# Low affinity immunoglobulin gamma Fc region receptor II-b (FCGR2B), Homo sapiens

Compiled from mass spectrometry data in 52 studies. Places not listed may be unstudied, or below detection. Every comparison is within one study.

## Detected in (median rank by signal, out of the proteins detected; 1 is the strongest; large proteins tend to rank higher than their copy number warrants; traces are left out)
- placental villi [rank 570 of 3200 (1 study)]
- placental villi (Homo sapiens with Zika virus) [rank 590 of 3200 (1 study)]
- subcutaneous adipose tissue [rank 1200 of 3900 (1 study)]
- mature monocyte-derived dendritic cells (Homo sapiens with human herpesvirus 2) [rank 1400 of 3800 (1 study)]
- metastatic pancreatic ductal adenocarcinoma tumor [rank 2000 of 7000 (1 study)]
- monocyte-derived mature dendritic cells (Homo sapiens with Human alphaherpesvirus 2) [rank 1500 of 3900 (1 study)]
- B cells [rank 1700 of 4400 (2 studies, 1100 to 2300)]
- temporal artery [rank 1700 of 4200 (1 study)]
- monocytes [rank 1300 of 2300 (1 study)]
- naive B cells [rank 1600 of 3300 (2 studies, 1000 to 2200)]
- liver [rank 2000 of 4900 (11 studies, middle half 1700 to 2800)]
- iPSC-derived macrophages [rank 2800 of 9100 (1 study)]
- monocyte-derived mature dendritic cells (Homo sapiens with Human alphaherpesvirus 1) [rank 1800 of 3900 (1 study)]
- thoracic aorta [rank 2400 of 6800 (1 study)]
- mature monocyte-derived dendritic cells [rank 1800 of 3800 (1 study)]
- monocyte-derived mature dendritic cells [rank 1900 of 3900 (1 study)]
- mature monocyte-derived dendritic cells (Homo sapiens with human herpesvirus 1) [rank 1900 of 3800 (1 study)]
- mitral valve [rank 1900 of 3000 (1 study)]
- tonsil [rank 2500 of 5000 (1 study)]
- OCI-Ly1 cells [rank 3200 of 7900 (1 study)]
- lymphoblastoid cells [rank 2400 of 3600 (2 studies, 1700 to 3100)]
- monocyte-derived macrophages [rank 2900 of 5000 (2 studies, 2000 to 3700)]
- MEG-01 cells [rank 3600 of 7300 (2 studies, 3000 to 4200)]
- HMy2.C1R cells [rank 3800 of 7700 (1 study)]
- AML cells [rank 3700 of 6600 (1 study)]
- JeKo-1 cells [rank 3400 of 5500 (1 study)]
- ovarian tumor [rank 4500 of 8900 (1 study)]
- craniopharyngioma [rank 3500 of 5300 (1 study)]
- breast [rank 4800 of 7300 (1 study)]
- head and neck squamous cell carcinoma tumor [rank 5500 of 9200 (1 study)]
- lung [rank 5500 of 8800 (3 studies, 3700 to 5900)]
- colorectal tumor [rank 6900 of 10000 (1 study)]

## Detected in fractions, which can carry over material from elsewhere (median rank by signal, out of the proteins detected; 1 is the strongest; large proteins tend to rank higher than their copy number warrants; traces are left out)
- plasma cells, cell surface [rank 240 of 3500 (1 study)]
- P493-6 cells, membranes [rank 340 of 2700 (1 study)]
- BJAB cells, cell surface [rank 280 of 940 (1 study)]

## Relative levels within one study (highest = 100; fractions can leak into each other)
- EBV B lymphoblastoid cells cell surface 100, BV-173 cells cell surface 79
- stromal vascular fraction 100, white adipose tissue 54

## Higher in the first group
- human acute myeloid leukaemia cells; TGS1 knockdown vs control shRNA: 5.1× (n=3)
- CD34-positive hematopoietic stem cells from mobilized peripheral blood of healthy donors, expanded in vitro; 14 days on 2D polystyrene vs day 0: 9.2× (n=4)
- CD34-positive hematopoietic stem cells from mobilized peripheral blood of healthy donors, expanded in vitro; 14 days on 3D PDMS scaffolds vs day 0: 7× (n=4)
- human HL-60 clone 15 cells; sodium butyrate (0.5 mM, 5 days) vs undifferentiated: 3.7× (n=4)
- human HL-60 clone 15 cells; sodium butyrate plus IL-5 (5 days) vs undifferentiated: 7.6× (n=4)
- infrarenal abdominal aorta tissue from human adults; aneurysm tissue without thrombus vs control aorta: 4× (n=5)
- human iPSC-derived macrophages (KOLF2 line) differentiated in culture; LPS (24 h) vs unstimulated: 2× (n=3)

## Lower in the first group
- primary B cells isolated from human peripheral blood and cultured; EBV infection (2 days) vs uninfected: 2.3× (n=3)
- primary B cells isolated from human peripheral blood and cultured; EBV infection (4 days) vs uninfected: 2.2× (n=3)
- primary B cells isolated from human peripheral blood and cultured; EBV infection (7 days) vs uninfected: 1.9× (n=3)
- primary B cells isolated from human peripheral blood and cultured; EBV infection (14 days) vs uninfected: 2.2× (n=3)
- primary B cells isolated from human peripheral blood and cultured; EBV infection (28 days) vs uninfected: 2.5× (n=3)
- surgically resected breast tissue from patients with triple-negative breast cancer; triple-negative breast tumor vs matched adjacent non-tumor tissue: 2.3× (n=9)
- liver tissue from patients with hepatocellular carcinoma; hepatocellular carcinoma tumor vs adjacent non-tumor tissue: 6.3× (n=124)
- immune cell-depleted cell pellets (tumor, hepatocyte and stromal cells) from liver tissue of patients with hepatocellular carcinoma; hepatocellular carcinoma tumor vs adjacent non-tumorous liver: 4.3× (n=29)
- surface proteins of human monocyte-derived macrophages differentiated in culture from CD14+ blood monocytes; interferon gamma (M1 polarisation) vs M-CSF-only control: 3.1× (n=2)
- human monocyte-derived M1 macrophages (M-CSF differentiated, then LPS and IFN-γ for 2 days); extracellular ORF8 (48 h) vs mock: 1.6× (n=3)
- human OCI-Ly8 diffuse large B cell lymphoma cells; EZH2 inhibitor vs DMSO: 1.6× (n=4)
- sonicate fluid from arthroplasty components removed at revision surgery from people; periprosthetic joint infection vs non-infectious arthroplasty failure: 1.9× (n=24)

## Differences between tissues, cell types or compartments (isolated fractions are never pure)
- Homo sapiens cell surface; RS4;11 B-ALL cells vs EBV B lymphoblastoid cells: quantified only in EBV B cells (n=3)
- Homo sapiens; whole adipose tissue vs stromal vascular fraction: 1.5× lower (n=7)

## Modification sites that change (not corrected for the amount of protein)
- T267 phosphorylation (P31994): human BL-2 Burkitt lymphoma cells; 30 min anti-IgM stimulation vs unstimulated, both with DMSO solvent: 1.4× lower (n=2)